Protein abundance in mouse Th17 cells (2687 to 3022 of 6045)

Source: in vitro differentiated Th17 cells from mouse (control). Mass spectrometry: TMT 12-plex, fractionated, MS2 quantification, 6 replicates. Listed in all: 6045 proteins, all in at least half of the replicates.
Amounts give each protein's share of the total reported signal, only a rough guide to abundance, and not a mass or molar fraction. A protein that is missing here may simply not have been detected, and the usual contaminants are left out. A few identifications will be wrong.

Kdm3a (Lysine-specific demethylase 3A): 100 ppm; Glul (Glutamine synthetase): 100 ppm; Timm50 (Mitochondrial import inner membrane translocase subunit TIM50): 100 ppm; Nfx1 (Transcriptional repressor NF-X1): 100 ppm; Lamc1 (Laminin subunit gamma-1): 100 ppm; Nol7 (U3 small nucleolar RNA-associated protein NOL7): 100 ppm; Terf2ip (Telomeric repeat-binding factor 2-interacting protein 1): 100 ppm; Arhgap17 (Rho GTPase-activating protein 17): 100 ppm; Bag5 (BAG family molecular chaperone regulator 5): 100 ppm; Vipas39 (Spermatogenesis-defective protein 39 homolog): 100 ppm; Ahsa2 (Activator of 90 kDa heat shock protein ATPase homolog 2): 100 ppm; Psmb10 (Proteasome subunit beta type-10): 100 ppm; Tma7 (Translation machinery-associated protein 7): 100 ppm; Suv39h1 (Histone-lysine N-methyltransferase SUV39H1): 100 ppm; Prpf38a (Pre-mRNA-splicing factor 38A): 100 ppm.
Rgs3 (Regulator of G-protein signaling 3): 100 ppm; Entpd5 (Ectonucleoside triphosphate diphosphohydrolase 5): 100 ppm; Ezh2 (Histone-lysine N-methyltransferase EZH2): 100 ppm; Arrb2 (Beta-arrestin-2): 100 ppm; Pitpnc1 (Cytoplasmic phosphatidylinositol transfer protein 1): 100 ppm; Gtf3c2 (Uncharacterized protein): 100 ppm; Mtrf1l (Peptide chain release factor 1-like, mitochondrial): 100 ppm; Tor1aip2 (Torsin-1A-interacting protein 2): 100 ppm; Eif2d (Eukaryotic translation initiation factor 2D): 100 ppm; Usp34 (Ubiquitin carboxyl-terminal hydrolase 34): 100 ppm; Nubp2 (Cytosolic Fe-S cluster assembly factor NUBP2): 100 ppm; Zbtb38 (CtBP-interacting BTB zinc finger protein): 100 ppm; Nrf1 (Nrf1 protein): 100 ppm; Tsn (Translin): 100 ppm; Hm13 (Signal peptide peptidase): 100 ppm.
Usp39 (Ubiquitin carboxyl-terminal hydrolase 39): 100 ppm; Sigmar1 (Sigma non-opioid intracellular receptor 1): 100 ppm; Ergic2 (Endoplasmic reticulum-Golgi intermediate compartment protein 2): 100 ppm; Cep83 (Centrosomal protein of 83 kDa): 100 ppm; Naglu (Alpha-N-acetylglucosaminidase): 100 ppm; Agpat3 (1-acyl-sn-glycerol-3-phosphate acyltransferase gamma): 100 ppm; Nxf1 (Nuclear RNA export factor 1): 100 ppm; Dcp2 (m7GpppN-mRNA hydrolase): 100 ppm; Bscl2 (Seipin): 100 ppm; Vdac3 (Voltage-dependent anion-selective channel protein 3): 100 ppm; Tnip2 (TNFAIP3-interacting protein 2): 100 ppm; Pfdn5 (Prefoldin subunit 5): 100 ppm; Pdxdc1 (Pyridoxal-dependent decarboxylase domain-containing protein 1): 100 ppm; Nob1 (RNA-binding protein NOB1): 100 ppm; Sos1 (Son of sevenless homolog 1): 100 ppm.
Rpia (Ribose-5-phosphate isomerase): 100 ppm; Spen (Msx2-interacting protein): 100 ppm; Nanp (N-acylneuraminate-9-phosphatase): 100 ppm; Tecpr2 (Tectonin beta-propeller repeat-containing 2): 100 ppm; Gcat (2-amino-3-ketobutyrate coenzyme A ligase, mitochondrial): 100 ppm; Papola (Poly(A) polymerase alpha): 100 ppm; Dennd4c (DENN domain-containing protein 4C): 100 ppm; Foxk2 (Forkhead box protein K2): 100 ppm; Med23 (Mediator of RNA polymerase II transcription subunit 23): 100 ppm; Pik3cd (Phosphatidylinositol 4,5-bisphosphate 3-kinase catalytic subunit delta isoform): 100 ppm; Dhx8 (ATP-dependent RNA helicase DHX8): 100 ppm; Lzic (Protein LZIC): 100 ppm; Ints5 (Integrator complex subunit 5): 100 ppm; Cdca8 (Borealin): 100 ppm; Gls2 (Glutaminase liver isoform, mitochondrial): 100 ppm.
Psd4 (PH and SEC7 domain-containing protein 4): 100 ppm; Cops8 (COP9 signalosome complex subunit 8): 100 ppm; Ndufa6 (NADH dehydrogenase [ubiquinone] 1 alpha subcomplex subunit 6): 100 ppm; Fam20b (Glycosaminoglycan xylosylkinase): 100 ppm; Golga7 (Golgin subfamily A member 7): 100 ppm; Slx9 (Ribosome biogenesis protein SLX9 homolog): 100 ppm; Trir (Telomerase RNA component interacting RNase): 100 ppm; Psmb3 (Proteasome subunit beta type-3): 100 ppm; Arhgef7 (Rho guanine nucleotide exchange factor 7): 100 ppm; Ibtk (Inhibitor of Bruton tyrosine kinase): 100 ppm; Cep128 (Centrosomal protein of 128 kDa): 100 ppm; Fam98b (Protein FAM98B): 100 ppm; Rasa2 (Ras GTPase-activating protein 2): 100 ppm; Trim24 (Transcription intermediary factor 1-alpha): 100 ppm; Ndufa2 (NADH dehydrogenase [ubiquinone] 1 alpha subcomplex subunit 2): 100 ppm.
Kif20a (Kinesin-like protein KIF20A): 100 ppm; Irf2bp2 (Interferon regulatory factor 2-binding protein 2): 100 ppm; Stk38 (Serine/threonine-protein kinase 38): 100 ppm; Ctu2 (Cytoplasmic tRNA 2-thiolation protein 2): 100 ppm; Cdkn1b (Cyclin-dependent kinase inhibitor 1B): 100 ppm; Zwilch (Protein zwilch homolog): 100 ppm; Snx12 (Sorting nexin 12, isoform CRA_b): 100 ppm; Copg1 (Coatomer subunit gamma-1): 100 ppm; Eif4e2 (Eukaryotic translation initiation factor 4E type 2): 100 ppm; Sec24b (Sec24-related gene family, member B (S. cerevisiae)): 100 ppm; Sgta (Small glutamine-rich tetratricopeptide repeat-containing protein alpha): 100 ppm; Kpna2 (Importin subunit alpha-1): 100 ppm; Bloc1s4 (Biogenesis of lysosome-related organelles complex 1 subunit 4): 100 ppm; Itga6 (Integrin alpha-6): 100 ppm; Ikbkg (NF-kappa-B essential modulator): 100 ppm.
Znf148 (Zinc finger protein 148): 100 ppm; Orc5 (Origin recognition complex subunit 5): 100 ppm; Upf3b (UPF3 regulator of nonsense transcripts homolog B (yeast)): 100 ppm; Nfatc1 (Nuclear factor of activated T-cells c1 isoform IA-IXL): 100 ppm; Seh1l (Nucleoporin SEH1): 100 ppm; Ankle2 (Ankyrin repeat and LEM domain-containing protein 2): 100 ppm; Aamp (Angio-associated migratory protein): 100 ppm; Ppt2 (Lysosomal thioesterase PPT2): 100 ppm; Rbbp5 (Retinoblastoma-binding protein 5): 100 ppm; Fam210a (Protein FAM210A): 100 ppm; Spty2d1 (Protein SPT2 homolog): 100 ppm; Dsn1 (Kinetochore-associated protein DSN1 homolog): 99 ppm; Ppcs (Phosphopantothenate--cysteine ligase): 99 ppm; Hsdl2 (Hydroxysteroid dehydrogenase-like protein 2): 99 ppm; Csrp1 (Cysteine and glycine-rich protein 1): 99 ppm.
Brd1 (Bromodomain-containing protein 1): 99 ppm; Rb1cc1 (RB1-inducible coiled-coil protein 1): 99 ppm; Otub1 (Ubiquitin thioesterase OTUB1): 99 ppm; Plbd2 (Putative phospholipase B-like 2): 99 ppm; Abcb1b (ATP-dependent translocase ABCB1): 99 ppm; Cep135 (Centrosomal protein of 135 kDa): 99 ppm; Trmt112 (Multifunctional methyltransferase subunit TRM112-like protein): 99 ppm; Exoc6 (Exocyst complex component): 99 ppm; Sytl1 (Synaptotagmin-like protein 1): 99 ppm; Exosc6 (Exosome complex component MTR3): 99 ppm; Cd200 (OX-2 membrane glycoprotein): 99 ppm; Fam136a (Protein FAM136A): 99 ppm; Gpd1l (Glycerol-3-phosphate dehydrogenase 1-like protein): 99 ppm; Cmss1 (Protein CMSS1): 98 ppm; Odf2 (Outer dense fiber protein 2): 98 ppm.
Pik3cg (Phosphatidylinositol 4,5-bisphosphate 3-kinase catalytic subunit gamma isoform): 98 ppm; Ncstn (Nicastrin): 98 ppm; Pnisr (Arginine/serine-rich protein PNISR): 98 ppm; Magt1 (Magnesium transporter protein 1): 98 ppm; Arih2 (E3 ubiquitin-protein ligase ARIH2): 98 ppm; Tmem43 (Transmembrane protein 43): 98 ppm; Capn2 (Calpain-2 catalytic subunit): 98 ppm; Tmem87a (Transmembrane protein 87A): 98 ppm; Ptrh2 (Peptidyl-tRNA hydrolase 2, mitochondrial): 98 ppm; Ppp1r12c (Protein phosphatase 1 regulatory subunit 12C): 98 ppm; Usp10 (Ubiquitin carboxyl-terminal hydrolase 10): 98 ppm; Arhgap12 (Rho GTPase-activating protein 12): 98 ppm; Cc2d1a (Coiled-coil and C2 domain-containing protein 1A): 98 ppm; Ube2z (Ubiquitin-conjugating enzyme E2 Z): 98 ppm; Hnrnph3 (Heterogeneous nuclear ribonucleoprotein H3): 98 ppm.
Rbl2 (Retinoblastoma-like protein 2): 98 ppm; Usp3 (Ubiquitin carboxyl-terminal hydrolase 3): 98 ppm; Znf609 (Zinc finger protein 609): 98 ppm; Nrbf2 (Nuclear receptor-binding factor 2): 98 ppm; Irf2bpl (Probable E3 ubiquitin-protein ligase IRF2BPL): 97 ppm; Pabpn1 (Polyadenylate-binding protein 2): 97 ppm; Rpl18a (Large ribosomal subunit protein eL20): 97 ppm; Ube3c (Ubiquitin-protein ligase E3C): 97 ppm; Exoc7 (Exocyst complex component 7): 97 ppm; Erp29 (Endoplasmic reticulum resident protein 29): 97 ppm; Wdr75 (WD repeat-containing protein 75): 97 ppm; Bag1 (BAG family molecular chaperone regulator 1): 97 ppm; Ergic3 (Endoplasmic reticulum-Golgi intermediate compartment protein 3): 97 ppm; Jmjd6 (Bifunctional arginine demethylase and lysyl-hydroxylase JMJD6): 97 ppm; Ttc39c (Tetratricopeptide repeat protein 39C): 97 ppm.
Zfx (Zinc finger X-chromosomal protein): 97 ppm; Sms (Spermine synthase): 97 ppm; Mtss1 (Protein MTSS 1): 97 ppm; Emsy (BRCA2-interacting transcriptional repressor EMSY): 97 ppm; Sra1 (Steroid receptor RNA activator 1): 97 ppm; Paxip1 (PAX-interacting protein 1): 97 ppm; Sik3 (Serine/threonine-protein kinase SIK3): 97 ppm; RtcA (RNA 3'-terminal phosphate cyclase): 97 ppm; Ralgapa1 (Ral GTPase-activating protein subunit alpha-1): 97 ppm; Nle1 (Notchless protein homolog 1): 97 ppm; Ccdc71l (Coiled-coil domain-containing 71-like): 96 ppm; Sugt1 (Protein SGT1 homolog): 96 ppm; Ccdc93 (Coiled-coil domain-containing protein 93): 96 ppm; Coil (Coilin): 96 ppm; Gsdmd (Gasdermin-D): 96 ppm.
Atp5mj (ATP synthase F(0) complex subunit j, mitochondrial): 96 ppm; Mrpl40 (Large ribosomal subunit protein mL40): 96 ppm; Rars2 (Probable arginine--tRNA ligase, mitochondrial): 96 ppm; Nktr (NK-tumor recognition protein): 96 ppm; Uhrf2 (E3 ubiquitin-protein ligase UHRF2): 96 ppm; Jakmip1 (Janus kinase and microtubule-interacting protein 1): 96 ppm; Psme4 (Proteasome activator complex subunit 4): 96 ppm; Slc12a4 (Solute carrier family 12 member 4): 96 ppm; Basp1 (Brain acid soluble protein 1): 96 ppm; Sec62 (Translocation protein SEC62): 96 ppm; Secisbp2 (Selenocysteine insertion sequence-binding protein 2): 96 ppm; Rida (2-iminobutanoate/2-iminopropanoate deaminase): 96 ppm; Tfeb (Transcription factor EB): 96 ppm; Prdx3 (Thioredoxin-dependent peroxide reductase, mitochondrial): 96 ppm; Shcbp1 (SHC SH2 domain-binding protein 1): 96 ppm.
Hpf1 (Histone PARylation factor 1): 96 ppm; Ints11 (Integrator complex subunit 11): 96 ppm; Mettl17 (Methyltransferase-like protein 17, mitochondrial): 96 ppm; Mrpl16 (Large ribosomal subunit protein uL16m): 95 ppm; Nfs1 (Cysteine desulfurase): 95 ppm; Kmt2c (Histone-lysine N-methyltransferase 2C): 95 ppm; Serpine1 (Plasminogen activator inhibitor 1): 95 ppm; Fn1 (Fibronectin): 95 ppm; Mlh1 (DNA mismatch repair protein Mlh1): 95 ppm; Bicra (BRD4-interacting chromatin-remodeling complex-associated protein): 95 ppm; Rabl6 (Rab-like protein 6): 95 ppm; Polr3c (DNA-directed RNA polymerase III subunit RPC3): 95 ppm; Zmym1 (Zinc finger, MYM domain containing 1, isoform CRA_b): 95 ppm; L2hgdh (L-2-hydroxyglutarate dehydrogenase, mitochondrial): 95 ppm; Uap1 (UDP-N-acetylhexosamine pyrophosphorylase): 95 ppm.
Mta3 (Metastasis-associated protein MTA3): 95 ppm; Cinp (Cyclin-dependent kinase 2-interacting protein): 95 ppm; Fmnl3 (Formin-like protein 3): 95 ppm; Ptgr2 (Prostaglandin reductase 2): 95 ppm; S100a11 (Protein S100-A11): 95 ppm; Ifi35 (Interferon-induced 35 kDa protein homolog): 95 ppm; Fam91a1 (Protein FAM91A1): 94 ppm; Agl (Amylo-1,6-glucosidase, 4-alpha-glucanotransferase): 94 ppm; Tpd52 (Tumor protein D52): 94 ppm; Lrrfip2 (Leucine-rich repeat flightless-interacting protein 2): 94 ppm; Mob1a (MOB kinase activator 1A): 94 ppm; Rwdd1 (RWD domain-containing protein 1): 94 ppm; Nek7 (Serine/threonine-protein kinase Nek7): 94 ppm; Itpr2 (Inositol 1,4,5-trisphosphate-gated calcium channel ITPR2): 94 ppm; Nedd4 (E3 ubiquitin-protein ligase NEDD4): 94 ppm.
Atp6v1f (V-type proton ATPase subunit F): 94 ppm; Mrps7 (Small ribosomal subunit protein uS7m): 94 ppm; Prcc (Papillary Renal Cell carcinoma (Translocation-associated)): 94 ppm; Stk17b (Serine/threonine-protein kinase 17B): 94 ppm; Sp140 (Sp140 nuclear body protein): 94 ppm; Nufip2 (FMR1-interacting protein NUFIP2): 94 ppm; Itgb3 (Integrin beta-3): 94 ppm; Reep4 (Receptor expression-enhancing protein 4): 94 ppm; Scaf4 (SR-related and CTD-associated factor 4): 94 ppm; Rad54l2 (Helicase ARIP4): 94 ppm; Ttyh3 (Protein tweety homolog 3): 94 ppm; Ppp2r5a (Serine/threonine-protein phosphatase 2A 56 kDa regulatory subunit alpha isoform): 94 ppm; Isoc1 (Isochorismatase domain-containing protein 1): 94 ppm; Imp3 (U3 small nucleolar ribonucleoprotein protein IMP3): 94 ppm; Sde2 (Splicing regulator SDE2): 93 ppm.
Inf2 (Inverted formin-2): 93 ppm; Ubxn6 (UBX domain-containing protein 6): 93 ppm; Gm11639 (EF-hand calcium binding domain 3): 93 ppm; Ccs (Copper chaperone for superoxide dismutase): 93 ppm; Ccdc134 (Coiled-coil domain-containing protein 134): 93 ppm; Pnpla8 (Calcium-independent phospholipase A2-gamma): 93 ppm; Timm8b (Mitochondrial import inner membrane translocase subunit Tim8 B): 93 ppm; Hsdl1 (Inactive hydroxysteroid dehydrogenase-like protein 1): 93 ppm; Bard1 (BRCA1-associated RING domain protein 1): 93 ppm; Rab27a (Ras-related protein Rab-27A): 93 ppm; Pikfyve (1-phosphatidylinositol 3-phosphate 5-kinase): 93 ppm; Rpa2 (Replication protein A 32 kDa subunit): 93 ppm; Mterf4 (Transcription termination factor 4, mitochondrial): 93 ppm; Wdr81 (WD repeat-containing protein 81): 93 ppm; Myh11 (Myosin-11): 93 ppm.
Tmem63a (Mechanosensitive cation channel TMEM63A): 93 ppm; Eya3 (Eyes absent homolog): 93 ppm; Rin3 (Ras and Rab interactor 3): 93 ppm; Scpep1 (Retinoid-inducible serine carboxypeptidase): 93 ppm; Nelfe (Negative elongation factor E): 93 ppm; Cep85 (Centrosomal protein of 85 kDa): 93 ppm; Marf1 (Meiosis regulator and mRNA stability factor 1): 93 ppm; Map3k7 (Mitogen-activated protein kinase kinase kinase 7): 93 ppm; Prpsap2 (Phosphoribosyl pyrophosphate synthase-associated protein 2): 92 ppm; Mrpl12 (Large ribosomal subunit protein bL12m): 92 ppm; Dnajc17 (DnaJ homolog subfamily C member 17): 92 ppm; Ints10 (Integrator complex subunit 10): 92 ppm; Trim56 (E3 ubiquitin-protein ligase TRIM56): 92 ppm; Cstf3 (Cleavage stimulation factor subunit 3): 92 ppm; Gosr1 (Golgi SNAP receptor complex member 1): 92 ppm.
Jade2 (E3 ubiquitin-protein ligase Jade-2): 92 ppm; Ndrg2 (Protein NDRG2): 92 ppm; Acss1 (Acetyl-coenzyme A synthetase 2-like, mitochondrial): 92 ppm; Clcn3 (H(+)/Cl(-) exchange transporter 3): 92 ppm; Sf3b5 (Splicing factor 3B subunit 5): 92 ppm; Gatd3 (Glutamine amidotransferase-like class 1 domain-containing protein 3, mitochondrial): 92 ppm; Slc33a1 (Acetyl-coenzyme A transporter 1): 92 ppm; Prorp (Mitochondrial ribonuclease P catalytic subunit): 92 ppm; Washc2 (WASH complex subunit 2): 92 ppm; Acat2 (Acetyl-CoA acetyltransferase, cytosolic): 92 ppm; Uchl3 (Ubiquitin carboxyl-terminal hydrolase isozyme L3): 91 ppm; Ube4a (Ubiquitin conjugation factor E4 A): 91 ppm; Znf512 (Zinc finger protein 512): 91 ppm; Snap23 (Synaptosomal-associated protein 23): 91 ppm; Ripk3 (Receptor-interacting serine/threonine-protein kinase 3): 91 ppm.
Trappc9 (Trafficking protein particle complex subunit 9): 91 ppm; Sco1 (Protein SCO1 homolog, mitochondrial): 91 ppm; Srp19 (Signal recognition particle 19 kDa protein): 91 ppm; Orc3 (Origin recognition complex subunit 3): 91 ppm; Lsm14a (Protein LSM14 homolog A): 91 ppm; Xpnpep3 (Xaa-Pro aminopeptidase 3): 91 ppm; Dohh (Deoxyhypusine hydroxylase): 91 ppm; Slu7 (Pre-mRNA-splicing factor SLU7): 91 ppm; Acaa1a (3-ketoacyl-CoA thiolase A, peroxisomal): 91 ppm; Ptma (Prothymosin alpha): 91 ppm; Morc3 (MORC family CW-type zinc finger protein 3): 91 ppm; Trim41 (E3 ubiquitin-protein ligase TRIM41): 91 ppm; Daam1 (Disheveled-associated activator of morphogenesis 1): 91 ppm; Rbck1 (RanBP-type and C3HC4-type zinc finger-containing protein 1): 91 ppm; Armt1 (Damage-control phosphatase ARMT1): 91 ppm.
Leo1 (RNA polymerase-associated protein LEO1): 91 ppm; Hmgn1 (Non-histone chromosomal protein HMG-14): 91 ppm; Utp18 (U3 small nucleolar RNA-associated protein 18 homolog): 91 ppm; Pcmtd2 (Protein-L-isoaspartate O-methyltransferase domain-containing protein 2): 91 ppm; Gimap9 (GTPase IMAP family member 9): 90 ppm; Plod2 (Procollagen-lysine,2-oxoglutarate 5-dioxygenase 2): 90 ppm; Lgals3bp (Galectin-3-binding protein): 90 ppm; Trip4 (Activating signal cointegrator 1): 90 ppm; Tdp2 (Tyrosyl-DNA phosphodiesterase 2): 90 ppm; Pex14 (Peroxisomal membrane protein PEX14): 90 ppm; Vps52 (Vacuolar protein sorting-associated protein 52 homolog): 90 ppm; Ehbp1l1 (EH domain-binding protein 1-like protein 1): 90 ppm; Cyb5a (Cytochrome b5): 90 ppm; Ergic1 (Endoplasmic reticulum-Golgi intermediate compartment protein 1): 90 ppm; Kif18b (Kinesin-like protein KIF18B): 90 ppm.
Rassf5 (Ras association domain-containing protein 5): 90 ppm; Cyb5r1 (NADH-cytochrome b5 reductase 1): 90 ppm; Elp4 (Elongator complex protein 4): 90 ppm; Stard7 (StAR-related lipid transfer protein 7, mitochondrial): 90 ppm; Nuf2 (Kinetochore protein Nuf2): 90 ppm; Eif2b2 (Translation initiation factor eIF2B subunit beta): 90 ppm; Nabp2 (SOSS complex subunit B1): 90 ppm; Rps6ka4 (Ribosomal protein S6 kinase alpha-4): 90 ppm; Frg1 (Protein FRG1): 90 ppm; H2-Q7 (H-2 class I histocompatibility antigen, Q7 alpha chain): 90 ppm; Ctbs (Di-N-acetylchitobiase): 90 ppm; Xpc (DNA repair protein complementing XP-C cells homolog): 90 ppm; Ctsd (Cathepsin D): 89 ppm; Apool (MICOS complex subunit Mic27): 89 ppm; Rras2 (Ras-related protein R-Ras2): 89 ppm.
Pex1 (Peroxisomal ATPase PEX1): 89 ppm; Scamp3 (Secretory carrier-associated membrane protein 3): 89 ppm; Rabep1 (Rab GTPase-binding effector protein 1): 89 ppm; Mif4gd (MIF4G domain-containing protein): 89 ppm; Mtif2 (Translation initiation factor IF-2, mitochondrial): 89 ppm; Ccdc6 (Coiled-coil domain-containing protein 6): 89 ppm; Rps19bp1 (Active regulator of SIRT1): 89 ppm; Ubac2 (Ubiquitin-associated domain-containing protein 2): 89 ppm; Yif1b (Protein YIF1B): 89 ppm; Fbxo38 (F-box only protein 38): 89 ppm; Nelfa (Negative elongation factor A): 89 ppm; Vps18 (Vacuolar protein sorting-associated protein 18 homolog): 89 ppm; Cfdp1 (Craniofacial development protein 1): 88 ppm; Zdhhc13 (Palmitoyltransferase ZDHHC13): 88 ppm; Nedd1 (Protein NEDD1): 88 ppm.
Znf668 (Zinc finger protein 668): 88 ppm; Pin1 (Peptidyl-prolyl cis-trans isomerase NIMA-interacting 1): 88 ppm; Wdr76 (WD repeat-containing protein 76): 88 ppm; Sppl2a (Signal peptide peptidase-like 2A): 88 ppm; Ripk2 (Receptor-interacting serine/threonine-protein kinase 2): 88 ppm; Gzf1 (GDNF-inducible zinc finger protein 1): 88 ppm.